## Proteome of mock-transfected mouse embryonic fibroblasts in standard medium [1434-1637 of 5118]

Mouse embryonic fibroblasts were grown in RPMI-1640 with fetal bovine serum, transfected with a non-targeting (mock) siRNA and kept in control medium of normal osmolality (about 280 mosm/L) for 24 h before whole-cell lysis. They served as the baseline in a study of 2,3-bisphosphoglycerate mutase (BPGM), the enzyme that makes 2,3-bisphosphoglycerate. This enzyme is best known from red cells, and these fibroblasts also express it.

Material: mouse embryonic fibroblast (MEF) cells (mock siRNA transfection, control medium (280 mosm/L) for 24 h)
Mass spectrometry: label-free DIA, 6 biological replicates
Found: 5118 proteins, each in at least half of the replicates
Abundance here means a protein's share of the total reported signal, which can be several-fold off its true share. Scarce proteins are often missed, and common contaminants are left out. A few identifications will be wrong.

| Rank | Symbol | Protein | Abundance (ppm) | Detected in |
| --- | --- | --- | --- | --- |
| 1434 | Dnajc7 | DnaJ homolog subfamily C member 7 | 97 | 6/6 |
| 1435 | Clint1 | Clathrin interactor 1 | 97 | 6/6 |
| 1436 | Dynll1 | Dynein light chain 1, cytoplasmic | 97 | 6/6 |
| 1437 | Plcb3 | 1-phosphatidylinositol 4,5-bisphosphate phosphodiesterase beta-3 | 97 | 6/6 |
| 1438 | Twf1 | Twinfilin-1 | 97 | 6/6 |
| 1439 | Mydgf | Myeloid-derived growth factor | 97 | 6/6 |
| 1440 | Qdpr | Dihydropteridine reductase | 97 | 6/6 |
| 1441 | Cops2 | COP9 signalosome complex subunit 2 | 97 | 6/6 |
| 1442 | Cnot1 | CCR4-NOT transcription complex subunit 1 | 97 | 6/6 |
| 1443 | Clptm1 | Putative lipid scramblase CLPTM1 | 97 | 6/6 |
| 1444 | Hdgfl2 | Hepatoma-derived growth factor-related protein 2 | 97 | 6/6 |
| 1445 | Gpx8 | Probable glutathione peroxidase 8 | 97 | 6/6 |
| 1446 | Glyr1 | Cytokine-like nuclear factor N-PAC | 97 | 6/6 |
| 1447 | Pole3 | DNA polymerase epsilon subunit 3 | 96 | 6/6 |
| 1448 | Surf6 | Surfeit locus protein 6 | 96 | 6/6 |
| 1449 | Bag6 | Large proline-rich protein BAG6 | 96 | 6/6 |
| 1450 | Cmpk1 | UMP-CMP kinase | 96 | 6/6 |
| 1451 | Tomm34 | Mitochondrial import receptor subunit TOM34 | 96 | 6/6 |
| 1452 | Scrib | Protein scribble homolog | 96 | 6/6 |
| 1453 | Nsf | Vesicle-fusing ATPase | 96 | 6/6 |
| 1454 | Sec62 | Translocation protein SEC62 | 96 | 6/6 |
| 1455 | Ilk | Scaffold protein ILK | 96 | 6/6 |
| 1456 | Pex14 | Peroxisomal membrane protein PEX14 | 95 | 6/6 |
| 1457 | Rab34 | Ras-related protein Rab-34 | 95 | 6/6 |
| 1458 | Ppan | Suppressor of SWI4 1 homolog | 95 | 6/6 |
| 1459 | Mettl16 | RNA N(6)-adenosine-methyltransferase METTL16 | 95 | 6/6 |
| 1460 | Lrp1 | Prolow-density lipoprotein receptor-related protein 1 | 95 | 6/6 |
| 1461 | Rbx1 | E3 ubiquitin-protein ligase RBX1 | 95 | 6/6 |
| 1462 | Hspb8 | Heat shock protein beta-8 | 95 | 6/6 |
| 1463 | Ddah2 | Putative hydrolase DDAH2 | 95 | 6/6 |
| 1464 | Mgat2 | Alpha-1,6-mannosyl-glycoprotein 2-beta-N-acetylglucosaminyltransferase | 95 | 6/6 |
| 1465 | Tspan3 | Tetraspanin-3 | 94 | 6/6 |
| 1466 | Pola1 | DNA polymerase alpha catalytic subunit | 94 | 6/6 |
| 1467 | Rab10 | Ras-related protein Rab-10 | 94 | 6/6 |
| 1468 | Nectin2 | Nectin-2 | 94 | 6/6 |
| 1469 | Mrpl11 | Large ribosomal subunit protein uL11m | 94 | 6/6 |
| 1470 | Pam16 | Mitochondrial import inner membrane translocase subunit TIM16 | 94 | 6/6 |
| 1471 | Smarcc1 | SWI/SNF complex subunit SMARCC1 | 94 | 6/6 |
| 1472 | Fam98b | Protein FAM98B | 94 | 6/6 |
| 1473 | Atp5f1d | ATP synthase F(1) complex subunit delta, mitochondrial | 94 | 6/6 |
| 1474 | Emc1 | ER membrane protein complex subunit 1 | 94 | 6/6 |
| 1475 | Ckap5 | Cytoskeleton-associated protein 5 | 94 | 6/6 |
| 1476 | Atl3 | Atlastin-3 | 94 | 6/6 |
| 1477 | Mrps10 | Small ribosomal subunit protein uS10m | 94 | 6/6 |
| 1478 | Ago2 | Protein argonaute-2 | 94 | 6/6 |
| 1479 | Ecpas | Proteasome adapter and scaffold protein ECM29 | 94 | 6/6 |
| 1480 | Rrp1b | Ribosomal RNA processing protein 1 homolog B | 94 | 6/6 |
| 1481 | Srrm1 | Serine/arginine repetitive matrix protein 1 | 94 | 6/6 |
| 1482 | Tm9sf3 | Transmembrane 9 superfamily member 3 | 94 | 6/6 |
| 1483 | Slc25a13 | Electrogenic aspartate/glutamate antiporter SLC25A13, mitochondrial | 94 | 6/6 |
| 1484 | Wdhd1 | WD repeat and HMG-box DNA-binding protein 1 | 93 | 6/6 |
| 1485 | Flii | Protein flightless-1 homolog | 93 | 6/6 |
| 1486 | Gfpt1 | Glutamine--fructose-6-phosphate aminotransferase [isomerizing] 1 | 93 | 6/6 |
| 1487 | Carhsp1 | Calcium-regulated heat stable protein 1 | 93 | 5/6 |
| 1488 | Utp18 | U3 small nucleolar RNA-associated protein 18 homolog | 93 | 6/6 |
| 1489 | Rab8b | Ras-related protein Rab-8B | 93 | 6/6 |
| 1490 | Mxra7 | Matrix-remodeling-associated protein 7 | 93 | 6/6 |
| 1491 | Adnp | Activity-dependent neuroprotector homeobox protein | 93 | 6/6 |
| 1492 | Tbc1d15 | TBC1 domain family member 15 | 92 | 6/6 |
| 1493 | Acad9 | Complex I assembly factor ACAD9, mitochondrial | 92 | 6/6 |
| 1494 | Cdk9 | Cyclin-dependent kinase 9 | 92 | 6/6 |
| 1495 | Nucb1 | Nucleobindin-1 | 92 | 6/6 |
| 1496 | Oxa1l | Mitochondrial inner membrane protein OXA1L | 92 | 6/6 |
| 1497 | Crkl | Crk-like protein | 92 | 6/6 |
| 1498 | Sccpdh | Saccharopine dehydrogenase-like oxidoreductase | 92 | 6/6 |
| 1499 | Sparc | SPARC | 91 | 5/6 |
| 1500 | Nup160 | Nuclear pore complex protein Nup160 | 91 | 6/6 |
| 1501 | Flot1 | Flotillin-1 | 91 | 6/6 |
| 1502 | Cul3 | Cullin-3 | 91 | 6/6 |
| 1503 | Cbfb | Core-binding factor subunit beta | 91 | 6/6 |
| 1504 | Htra2 | Serine protease HTRA2, mitochondrial | 91 | 6/6 |
| 1505 | Rras2 | Ras-related protein R-Ras2 | 91 | 6/6 |
| 1506 | Tmem11 | Transmembrane protein 11, mitochondrial | 90 | 6/6 |
| 1507 | Pls1/Pls3 | Plastin-1 | 90 | 6/6 |
| 1508 | Ddx49 | Probable ATP-dependent RNA helicase DDX49 | 90 | 6/6 |
| 1509 | Nnt | NAD(P) transhydrogenase, mitochondrial | 90 | 6/6 |
| 1510 | Emc7 | Endoplasmic reticulum membrane protein complex subunit 7 | 90 | 6/6 |
| 1511 | Mfsd10 | Major facilitator superfamily domain-containing protein 10 | 90 | 6/6 |
| 1512 | Rfc1 | Replication factor C subunit 1 | 90 | 6/6 |
| 1513 | Ppp4c | Serine/threonine-protein phosphatase 4 catalytic subunit | 90 | 6/6 |
| 1514 | Uri1 | Unconventional prefoldin RPB5 interactor | 90 | 6/6 |
| 1515 | Hip1 | Huntingtin-interacting protein 1 | 90 | 6/6 |
| 1516 | Rrp1 | Ribosomal RNA processing protein 1 homolog A | 90 | 6/6 |
| 1517 | Gaa | Lysosomal alpha-glucosidase | 90 | 6/6 |
| 1518 | Tia1 | Cytotoxic granule associated RNA binding protein TIA1 | 90 | 6/6 |
| 1519 | Memo1 | Protein MEMO1 | 89 | 6/6 |
| 1520 | Eif2b5 | Translation initiation factor eIF2B subunit epsilon | 89 | 6/6 |
| 1521 | Tmco1 | Calcium load-activated calcium channel | 89 | 6/6 |
| 1522 | Polb | DNA polymerase beta | 89 | 6/6 |
| 1523 | Sar1b | Small COPII coat GTPase SAR1B | 89 | 6/6 |
| 1524 | Pak1ip1 | p21-activated protein kinase-interacting protein 1 | 89 | 6/6 |
| 1525 | Ctbp1 | C-terminal-binding protein 1 | 89 | 6/6 |
| 1526 | Plrg1 | Pleiotropic regulator 1 | 89 | 6/6 |
| 1527 | Poglut2 | Protein O-glucosyltransferase 2 | 89 | 6/6 |
| 1528 | Abracl | Costars family protein ABRACL | 89 | 6/6 |
| 1529 | Mia3 | Transport and Golgi organization protein 1 homolog | 89 | 6/6 |
| 1530 | Dctn1 | Dynactin subunit 1 | 89 | 6/6 |
| 1531 | Zcchc8 | Zinc finger CCHC domain-containing protein 8 | 89 | 6/6 |
| 1532 | Cdh3 | Cadherin-3 | 89 | 6/6 |
| 1533 | Cpd | Carboxypeptidase D | 89 | 6/6 |
| 1534 | Vps4b | Vacuolar protein sorting-associated protein 4B | 88 | 6/6 |
| 1535 | Spats2 | Spermatogenesis-associated serine-rich protein 2 | 88 | 6/6 |
| 1536 | Ppp1r18 | Phostensin | 88 | 6/6 |
| 1537 | Mrpl22 | Large ribosomal subunit protein uL22m | 88 | 6/6 |
| 1538 | Glod4 | Glyoxalase domain-containing protein 4 | 88 | 6/6 |
| 1539 | Nqo1 | NAD(P)H dehydrogenase [quinone] 1 | 88 | 6/6 |
| 1540 | Scarb1 | Scavenger receptor class B member 1 | 88 | 6/6 |
| 1541 | Nae1 | NEDD8-activating enzyme E1 regulatory subunit | 88 | 6/6 |
| 1542 | Ugt1a6/Ugt1a7 | UDP-glucuronosyltransferase 1A6 | 88 | 6/6 |
| 1543 | Derl1 | Derlin-1 | 88 | 6/6 |
| 1544 | Blmh | Bleomycin hydrolase | 88 | 6/6 |
| 1545 | Aldh7a1 | Alpha-aminoadipic semialdehyde dehydrogenase | 88 | 6/6 |
| 1546 | Znf326 | DBIRD complex subunit ZNF326 | 88 | 6/6 |
| 1547 | Sting1 | Stimulator of interferon genes protein | 88 | 6/6 |
| 1548 | Mfge8 | Lactadherin | 88 | 6/6 |
| 1549 | Lrpap1 | Alpha-2-macroglobulin receptor-associated protein | 87 | 6/6 |
| 1550 | Nap1l1 | Nucleosome assembly protein 1-like 1 | 87 | 6/6 |
| 1551 | Fam3c | Protein FAM3C | 87 | 6/6 |
| 1552 | Dhx29 | ATP-dependent RNA helicase DHX29 | 87 | 6/6 |
| 1553 | Ncaph | Condensin complex subunit 2 | 87 | 6/6 |
| 1554 | Rhog | Rho-related GTP-binding protein RhoG | 87 | 6/6 |
| 1555 | Hmgn1 | Non-histone chromosomal protein HMG-14 | 87 | 4/6 |
| 1556 | Snx1 | Sorting nexin-1 | 87 | 6/6 |
| 1557 | Ints1 | Integrator complex subunit 1 | 87 | 6/6 |
| 1558 | Srpk1 | SRSF protein kinase 1 | 87 | 6/6 |
| 1559 | Mesd | LRP chaperone MESD | 87 | 6/6 |
| 1560 | Cdk11b | Cyclin-dependent kinase 11B | 87 | 6/6 |
| 1561 | Polr2c | DNA-directed RNA polymerase II subunit RPB3 | 87 | 6/6 |
| 1562 | Nip7 | 60S ribosome subunit biogenesis protein NIP7 homolog | 87 | 6/6 |
| 1563 | Aqr | RNA helicase aquarius | 87 | 6/6 |
| 1564 | Hexb | Beta-hexosaminidase subunit beta | 87 | 6/6 |
| 1565 | Ipo9 | Importin-9 | 87 | 6/6 |
| 1566 | Bcat1 | Branched-chain-amino-acid aminotransferase, cytosolic | 87 | 6/6 |
| 1567 | Nln | Neurolysin, mitochondrial | 86 | 6/6 |
| 1568 | Lgals9 | Galectin-9 | 86 | 6/6 |
| 1569 | Tln2 | Talin-2 | 86 | 5/6 |
| 1570 | Ccdc124 | Coiled-coil domain-containing protein 124 | 86 | 6/6 |
| 1571 | Tes | Testin | 86 | 6/6 |
| 1572 | Atp1b3 | Sodium/potassium-transporting ATPase subunit beta-3 | 86 | 6/6 |
| 1573 | Fmr1 | Fragile X messenger ribonucleoprotein 1 | 86 | 6/6 |
| 1574 | Letm1 | Mitochondrial proton/calcium exchanger protein | 86 | 6/6 |
| 1575 | Prpf31 | U4/U6 small nuclear ribonucleoprotein Prp31 | 86 | 6/6 |
| 1576 | Lsm8 | U6 snRNA-associated Sm-like protein LSm8 | 86 | 6/6 |
| 1577 | Cope | Coatomer subunit epsilon | 86 | 6/6 |
| 1578 | Ppfibp1 | Liprin-beta-1 | 85 | 6/6 |
| 1579 | Man1a2 | Mannosyl-oligosaccharide 1,2-alpha-mannosidase IB | 85 | 6/6 |
| 1580 | Rpap3 | RNA polymerase II-associated protein 3 | 85 | 6/6 |
| 1581 | Dnm2 | Dynamin-2 | 85 | 6/6 |
| 1582 | Txlna | Alpha-taxilin | 85 | 6/6 |
| 1583 | Bud31 | Protein BUD31 homolog | 85 | 6/6 |
| 1584 | Luc7l3 | Luc7-like protein 3 | 85 | 6/6 |
| 1585 | Champ1 | Chromosome alignment-maintaining phosphoprotein 1 | 85 | 6/6 |
| 1586 | Npc2 | NPC intracellular cholesterol transporter 2 | 85 | 6/6 |
| 1587 | Palld | Palladin | 85 | 6/6 |
| 1588 | Strn | Striatin | 85 | 6/6 |
| 1589 | Plpbp | Pyridoxal phosphate homeostasis protein | 84 | 6/6 |
| 1590 | Arhgdib | Rho GDP-dissociation inhibitor 2 | 84 | 6/6 |
| 1591 | Bcl7c | B-cell CLL/lymphoma 7 protein family member C | 84 | 6/6 |
| 1592 | Wdr18 | WD repeat-containing protein 18 | 84 | 6/6 |
| 1593 | Col4a1 | Collagen alpha-1(IV) chain | 84 | 6/6 |
| 1594 | Lrrfip1 | Leucine-rich repeat flightless-interacting protein 1 | 84 | 6/6 |
| 1595 | Cstf1 | Cleavage stimulation factor subunit 1 | 84 | 6/6 |
| 1596 | Pum1 | Pumilio homolog 1 | 84 | 6/6 |
| 1597 | Chaf1b | Chromatin assembly factor 1 subunit B | 84 | 6/6 |
| 1598 | Nudcd1 | NudC domain-containing protein 1 | 83 | 6/6 |
| 1599 | Ddx54 | ATP-dependent RNA helicase DDX54 | 83 | 6/6 |
| 1600 | Tmed4 | Transmembrane emp24 domain-containing protein 4 | 83 | 6/6 |
| 1601 | Senp3 | Sentrin-specific protease 3 | 83 | 6/6 |
| 1602 | Ube2e1/Ube2e2 | Ubiquitin-conjugating enzyme E2 E1 | 83 | 6/6 |
| 1603 | Supt6h | Transcription elongation factor SPT6 | 83 | 6/6 |
| 1604 | Hmox2 | Heme oxygenase 2 | 83 | 6/6 |
| 1605 | Csnk2a2 | Casein kinase II subunit alpha' | 83 | 6/6 |
| 1606 | Cisd2 | CDGSH iron-sulfur domain-containing protein 2 | 83 | 6/6 |
| 1607 | Dctn3 | Dynactin subunit 3 | 83 | 6/6 |
| 1608 | Wdr3 | WD repeat-containing protein 3 | 83 | 6/6 |
| 1609 | Gtpbp1 | GTP-binding protein 1 | 83 | 6/6 |
| 1610 | Utp4 | U3 small nucleolar RNA-associated protein 4 homolog | 82 | 6/6 |
| 1611 | Rpl22l1 | Ribosomal protein eL22-like 1 | 82 | 6/6 |
| 1612 | Lsm14a | Protein LSM14 homolog A | 82 | 6/6 |
| 1613 | Cul1 | Cullin-1 | 82 | 6/6 |
| 1614 | Cyb5r1 | NADH-cytochrome b5 reductase 1 | 82 | 6/6 |
| 1615 | Dhrs1 | Dehydrogenase/reductase SDR family member 1 | 82 | 6/6 |
| 1616 | Rbm17 | Splicing factor 45 | 82 | 6/6 |
| 1617 | Aip | AH receptor-interacting protein | 82 | 6/6 |
| 1618 | Pmm2 | Phosphomannomutase 2 | 82 | 6/6 |
| 1619 | Lss | Lanosterol synthase | 82 | 6/6 |
| 1620 | Pfkp | ATP-dependent 6-phosphofructokinase, platelet type | 82 | 6/6 |
| 1621 | Spart | Spartin | 82 | 6/6 |
| 1622 | Rbms1 | RNA-binding motif, single-stranded-interacting protein 1 | 82 | 6/6 |
| 1623 | Mbd3 | Methyl-CpG-binding domain protein 3 | 82 | 6/6 |
| 1624 | Ndufb10 | NADH dehydrogenase [ubiquinone] 1 beta subcomplex subunit 10 | 82 | 6/6 |
| 1625 | Rab21 | Ras-related protein Rab-21 | 82 | 6/6 |
| 1626 | Vrk1 | Serine/threonine-protein kinase VRK1 | 82 | 6/6 |
| 1627 | Fhl2 | Four and a half LIM domains protein 2 | 82 | 6/6 |
| 1628 | Crtap | Cartilage-associated protein | 81 | 6/6 |
| 1629 | Wdr82 | WD repeat-containing protein 82 | 81 | 6/6 |
| 1630 | Sec23a | Protein transport protein Sec23A | 81 | 6/6 |
| 1631 | Grb2 | Growth factor receptor-bound protein 2 | 81 | 6/6 |
| 1632 | Gnl1 | Guanine nucleotide-binding protein-like 1 | 81 | 6/6 |
| 1633 | Hnrnpll | Heterogeneous nuclear ribonucleoprotein L-like | 81 | 6/6 |
| 1634 | Phf6 | PHD finger protein 6 | 81 | 6/6 |
| 1635 | Ptpn2 | Tyrosine-protein phosphatase non-receptor type 2 | 81 | 6/6 |
| 1636 | Rpf2 | Ribosome production factor 2 homolog | 81 | 6/6 |
| 1637 | Tsn | Translin | 81 | 6/6 |